## Saccharomyces cerevisiae KRE6 (Beta-glucan synthesis-associated protein KRE6)

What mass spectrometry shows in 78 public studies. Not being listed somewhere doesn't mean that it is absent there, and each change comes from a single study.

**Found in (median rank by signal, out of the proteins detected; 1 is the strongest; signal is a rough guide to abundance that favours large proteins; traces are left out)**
• cultured cells	no. 1100 of 3200 (63 studies, middle half 920 to 1500)

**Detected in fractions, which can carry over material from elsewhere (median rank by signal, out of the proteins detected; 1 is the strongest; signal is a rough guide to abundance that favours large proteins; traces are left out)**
• cultured cells, vacuolar membrane	no. 170 of 2600 (1 study)
• cultured cells, 12,000 g pellet	no. 350 of 3600 (1 study)
• cultured cells, carbonate-washed membranes	no. 350 of 2900 (1 study)
• cultured cells, vacuoles	no. 230 of 1200 (2 studies, 220 to 230)
• cultured cells, 24,000 g pellet	no. 420 of 3400 (1 study)
• cultured cells, 6,000 g pellet	no. 480 of 4000 (1 study)
• cultured cells, ER membranes, Rtn1 immunoisolation	no. 320 of 1600 (1 study)
• cultured cells, ER membranes, Elo3 immunoisolation	no. 400 of 2100 (1 study)
• cultured cells, insoluble fraction	no. 500 of 3000 (2 studies, 450 to 550)
• cultured cells, 1,000 g pellet	no. 660 of 3900 (1 study)
• cultured cells, 3,000 g pellet	no. 670 of 3900 (1 study)
• cultured cells, mitochondria	no. 610 of 2900 (2 studies, 490 to 730)
• cultured cells, nucleus	no. 760 of 3400 (1 study)
• cultured cells, crude membranes	no. 870 of 3500 (1 study)
• cultured cells, 78,000 g pellet	no. 830 of 2800 (1 study)

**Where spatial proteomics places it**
• plasma membrane (UniProt gives Golgi)	yeast cells

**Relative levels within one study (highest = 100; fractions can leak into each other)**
• fractions of cultured cells: ER membranes, Rtn1 immunoisolation 100, carbonate-washed membranes 51, crude membranes 23, whole 11
• fractions of cultured cells: 100 kDa filter retentate 100, 50 kDa filter retentate 57, 30 kDa filter retentate 47
• fractions of cultured cells: 12,000 g pellet 100, 6,000 g pellet 93, 24,000 g pellet 75, 3,000 g pellet 70, down to cytosol 10

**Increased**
• tunicamycin (4 h) vs untreated [wild-type Saccharomyces cerevisiae cells grown in SCD medium]: 1.9x (n=4)
• 2 h recovery vs YPE growth, wild type [Saccharomyces cerevisiae cells]: 2.1x (n=3)
• tif51A-3 eIF5A mutant vs wild-type, both at 25°C [Saccharomyces cerevisiae BY4741 cells grown in YPD]: 1.6x (n=3)
• oleate vs glucose as carbon source [whole cells of Saccharomyces cerevisiae strain BY4741]: 1.9x (n=4)
• antimycin A vs no antimycin A, 20 h glucose starvation [haploid Saccharomyces cerevisiae cells grown in SCD medium]: 1.7x (n=4)

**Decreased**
• 42 °C for 60 min vs 25 °C, Hsf1-depleted Msn2/4-deleted cells [Saccharomyces cerevisiae cells]: 2x (n=3)
• 10 mM 3-AT (15 min) vs untreated, monosome fraction [sucrose gradient fractions of formaldehyde-crosslinked cytoplasmic extracts from Saccharomyces cerevisiae BY4741 cells]: 1.8x (n=4)
• ndt80 deletion vs wild type, both at 10 h in sporulation medium [diploid SK1 budding yeast cells]: 1.8x (n=3)
• 2 h glycerol at 37°C vs glucose, wild type [Saccharomyces cerevisiae BY4741 cells]: 1.8x (n=4)
• ethanol vs glucose as carbon source, wild type [Saccharomyces cerevisiae cells]: 1.5x (n=4)
• glucose starvation in SC medium for 20 h vs exponential growth in glucose medium [haploid Saccharomyces cerevisiae cells grown in SCD medium]: 2.1x (n=4)
• prior heat shock vs no heat shock, 20 h glucose starvation [haploid Saccharomyces cerevisiae cells grown in SCD medium]: 1.6x (n=4)

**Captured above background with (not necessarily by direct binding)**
• ALFA-tagged Lcb1 lacking transmembrane helix 1 pull-down vs untagged control pull-down [anti-ALFA pull-downs from Saccharomyces cerevisiae cells]: 2x (n=3)

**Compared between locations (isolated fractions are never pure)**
• pellet vs supernatant fraction, unstressed [high-speed sedimentation fractions of cross-linked lysate of Saccharomyces cerevisiae cells expressing Myc-tagged Tpk3]: 2.3x higher (n=3)
• Elo3-isolated ER membranes vs whole cell lysate [Saccharomyces cerevisiae cells expressing Elo3 bait grown in SCD complete medium]: 14x higher (n=3)
• Rtn1-isolated ER membranes vs whole cell lysate [Saccharomyces cerevisiae cells expressing Rtn1 bait grown in SCD complete medium]: 13x higher (n=3)

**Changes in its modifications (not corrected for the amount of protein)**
• S116 phosphorylation (P32486): starvation vs exponential growth [Saccharomyces cerevisiae BY4741 cells]: 7.2x lower (n=2)
• S122 phosphorylation (P32486): 8 days of starvation vs exponential growth, both untreated [Saccharomyces cerevisiae cells grown in SD medium]: quantified only in exponential untreated (n=3)
• S122 phosphorylation (P32486): nitrogen starvation vs exponential growth, wild type [Saccharomyces cerevisiae wild-type cells grown in synthetic dextrose complete medium]: 1.6x lower (n=6)
• S122 phosphorylation (P32486): starvation vs exponential growth [Saccharomyces cerevisiae BY4741 cells]: 2.1x lower (n=2)
• S142 phosphorylation (P32486): nitrogen starvation vs exponential growth, wild type [Saccharomyces cerevisiae wild-type cells grown in synthetic dextrose complete medium]: 1.7x higher (n=6)
• S148 phosphorylation (P32486): rapamycin for 1 h vs untreated, in npr1 deletion cells [Saccharomyces cerevisiae cells grown in synthetic dextrose complete medium]: 1.6x higher (n=3)
• S148 phosphorylation (P32486): nitrogen starvation vs exponential growth, wild type [Saccharomyces cerevisiae wild-type cells grown in synthetic dextrose complete medium]: 1.7x higher (n=6)
• S164 phosphorylation (P32486): starvation vs exponential growth [Saccharomyces cerevisiae BY4741 cells]: quantified only in Exponential (n=2)
• S72 phosphorylation (P32486): nitrogen starvation vs exponential growth, wild type [Saccharomyces cerevisiae wild-type cells grown in synthetic dextrose complete medium]: 1.8x lower (n=6)
• S73 phosphorylation (P32486): nitrogen starvation vs exponential growth, wild type [Saccharomyces cerevisiae wild-type cells grown in synthetic dextrose complete medium]: 1.8x lower (n=6)
• S81 and/or S84 phosphorylation (P32486): nitrogen starvation vs exponential growth, wild type [Saccharomyces cerevisiae wild-type cells grown in synthetic dextrose complete medium]: 1.8x higher (n=6)
• S90 phosphorylation (P32486): nitrogen starvation vs exponential growth, wild type [Saccharomyces cerevisiae wild-type cells grown in synthetic dextrose complete medium]: 2.4x lower (n=6)
• S95 phosphorylation (P32486): heat shock vs exponential growth, both untreated [Saccharomyces cerevisiae cells grown in SD medium]: quantified only in exponential untreated (n=3)